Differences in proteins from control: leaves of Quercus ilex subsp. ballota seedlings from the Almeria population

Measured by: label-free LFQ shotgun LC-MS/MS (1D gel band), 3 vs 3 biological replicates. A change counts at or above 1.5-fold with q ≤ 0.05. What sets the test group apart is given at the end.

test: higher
Id,Protein,Fold change
qilexprot_35317chit5Glycosyl,qilexprot_35317,44×
qilexprot_45101CCAGO:0051781positive,qilexprot_45101,15×
qilexprot_77605JAL19Jacalin-related,qilexprot_77605,14×
qilexprot_69492PGSC0003DMG400011836Glyco,qilexprot_69492,13×
qilexprot_45102PGSC0003DMG400000013Glute,qilexprot_45102,10×
qilexprot_65354PSBQ2Oxygen-evolving,qilexprot_65354,7.7×
qilexprot_75715GLUGLU,qilexprot_75715,6×
qilexprot_4538HSP70Heat,qilexprot_4538,5.5×
qilexprot_63727pdx1Pdx14.3.3.6,qilexprot_63727,5.3×
qilexprot_3663pfk6-phosphofructokinase,qilexprot_3663,5.1×
qilexprot_16524oatOrnithine,qilexprot_16524,5.1×
qilexprot_13254LHCA4Chlorophyll,qilexprot_13254,4.6×
qilexprot_49377RPS13A40S,qilexprot_49377,4.1×
qilexprot_23115leaLate,qilexprot_23115,4×
qilexprot_10140UGD2UDP-glucose,qilexprot_10140,4×
qilexprot_20701RGP1Putative,qilexprot_20701,3.9×
qilexprot_39301yitDPhosphosulfolactate,qilexprot_39301,3.8×
qilexprot_7134UPTG2Alpha-1,qilexprot_7134,3.6×
qilexprot_79169Sb03g011745Putative,qilexprot_79169,3.5×
qilexprot_17159ip1Soluble,qilexprot_17159,3.4×
qilexprot_13060At2g35450Catalytic/,qilexprot_13060,3.2×
qilexprot_5794NIC1Isochorismatase,qilexprot_5794,3×
qilexprot_76090cit1Citrate,qilexprot_76090,2.9×
qilexprot_50604DRP1EDynamin-related,qilexprot_50604,2.7×
qilexprot_22224CCT6AT-complex,qilexprot_22224,2.7×
qilexprot_20692ip1Soluble,qilexprot_20692,2.6×
qilexprot_17121CCT5T-complex,qilexprot_17121,2.2×

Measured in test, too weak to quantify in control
Gene or accession,Description,Replicates detected
qilexprot_5623caCarbonic,qilexprot_5623,3/3
qilexprot_18186LHCA2Chlorophyll,qilexprot_18186,3/3
qilexprot_24074adkAdenosine,qilexprot_24074,3/3
qilexprot_38198TL1Thaumatin-like,qilexprot_38198,3/3
qilexprot_51047At5g48020At5g48020GO:0051,qilexprot_51047,3/3
qilexprot_67088KAS3-oxoacyl-[acyl-carrie,qilexprot_67088,3/3
qilexprot_62485SN2Snakin-23.1.3.36GO:000,qilexprot_62485,3/3
qilexprot_6417CYNCyanate,qilexprot_6417,3/3
qilexprot_43437FIP1Glutathione,qilexprot_43437,3/3
qilexprot_9768EIF2S3Eukaryotic,qilexprot_9768,3/3
qilexprot_18016AGPS1Glucose-1-phosphate,qilexprot_18016,3/3
qilexprot_78324aatAAspartate,qilexprot_78324,3/3
qilexprot_42057UCH2Ubiquitin,qilexprot_42057,3/3
qilexprot_61398fab2Acyl-[acyl-carrier-pr,qilexprot_61398,3/3
qilexprot_74177HMT3Homocysteine,qilexprot_74177,3/3

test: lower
Id,Protein name,Fold change
qilexprot_62406p69RF1-aminocyclopropane-,qilexprot_62406,12×
qilexprot_68238At4g15545Uncharacterized,qilexprot_68238,9.8×
qilexprot_46669nab1Glycine-rich,qilexprot_46669,9.5×
qilexprot_52609b9-cis-epoxycarotenoid,qilexprot_52609,8.2×
qilexprot_17535CXE15Probable,qilexprot_17535,6.7×
qilexprot_48577AKR2BAnkyrin,qilexprot_48577,6.5×
qilexprot_15400RAF2Rubisco,qilexprot_15400,6.1×
qilexprot_23677p69RF2OG-Fe(II),qilexprot_23677,6.1×
qilexprot_19125CCR1Glycine-rich,qilexprot_19125,6×
qilexprot_73223CHRCProbable,qilexprot_73223,6×
qilexprot_57198PGSC0003DMG400020288DUF29,qilexprot_57198,5.3×
qilexprot_46432flkPutative,qilexprot_46432,4.8×
qilexprot_45495PDIProtein,qilexprot_45495,4.7×
qilexprot_20195dhpDihydropyrimidinase3.1,qilexprot_20195,4.6×
qilexprot_14192BPA1Binding,qilexprot_14192,4.4×
qilexprot_33379PTAC16Plastid,qilexprot_33379,4.2×
qilexprot_70798BnaC06g35550DBnaC06g35550,qilexprot_70798,4.2×
qilexprot_16696PPD3PsbP,qilexprot_16696,3.9×
qilexprot_31001At2g37240Thioredoxin-like,qilexprot_31001,3.8×
qilexprot_78459nbp128,qilexprot_78459,3.8×
qilexprot_40157dmdB3-isopropylmalate,qilexprot_40157,3.7×
qilexprot_55373At3g63540Thylakoid,qilexprot_55373,3.7×
qilexprot_11763Cyan7822_5694NmrA,qilexprot_11763,3.7×
qilexprot_13161AGD8Probable,qilexprot_13161,3.6×
qilexprot_18041ycf65Putative,qilexprot_18041,3.6×
qilexprot_64312At5g48790AT5g48790/K24G6_,qilexprot_64312,3.6×
qilexprot_25524htrAHtrA-like,qilexprot_25524,3.5×
qilexprot_71064sodSuperoxide,qilexprot_71064,3.1×
qilexprot_4259PPIPeptidylprolyl,qilexprot_4259,3×
qilexprot_37112ACR11DS12,qilexprot_37112,2.9×
qilexprot_11273GPP2(DL)-glycerol-3-phosp,qilexprot_11273,2.9×
qilexprot_26155CHRCProbable,qilexprot_26155,2.7×

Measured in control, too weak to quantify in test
Id,Protein name,Replicates detected
qilexprot_35345BGLU12Beta-glucosidase,qilexprot_35345,3/3
qilexprot_40561MFP1MAR-binding,qilexprot_40561,3/3
qilexprot_8618oec?Methanol,qilexprot_8618,3/3
qilexprot_58783MORF9Multiple,qilexprot_58783,3/3
qilexprot_45247WAXYGranule-bound,qilexprot_45247,3/3
qilexprot_68980TCM_034840RNA-binding,qilexprot_68980,3/3
qilexprot_59296SCPL20Serine,qilexprot_59296,3/3
qilexprot_56434CPCysteine,qilexprot_56434,3/3

What differed: combined drought and Phytophthora cinnamomi vs control. Seedlings of Quercus ilex subsp. ballota from an Almería population were both subjected to drought and inoculated with Phytophthora cinnamomi, an oomycete that rots roots and, together with drought, drives oak decline. Their leaves were compared with those of well-watered, uninoculated seedlings. Only leaves from plants without visible symptoms were sampled.

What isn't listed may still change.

Pathogenesis-related proteins figure prominently among the increases: a glycosyl hydrolase annotated as chitinase, a glucan endo-1,3-beta-glucosidase, a thaumatin-like protein and snakin-2. A jacalin-related lectin and a LEA protein also rise. Several chloroplast proteins fall, including a PsbP domain protein, Rubisco accumulation factor 2 and a thylakoid-associated protein.